Arabidopsis thaliana Mitogen-activated protein kinase 9 (MPK9)

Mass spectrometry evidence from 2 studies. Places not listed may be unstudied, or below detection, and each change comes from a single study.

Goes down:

Arabidopsis thaliana Col-0 plants; carbon starvation vs control with carbon: quantified only in control (n=4)
Arabidopsis thaliana plants; carbon starvation vs control with carbon, in atg8 nine-gene mutant: 1.6x (n=4)

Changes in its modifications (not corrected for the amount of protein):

S174 phosphorylation (Q9LV37): Arabidopsis thaliana suspension cell cultures; phosphate vs phosphate-starved: 4.1x higher (n=4)
T185 phosphorylation (Q9LV37): Arabidopsis thaliana suspension cell cultures; phosphate vs phosphate-starved: 5.3x higher (n=4)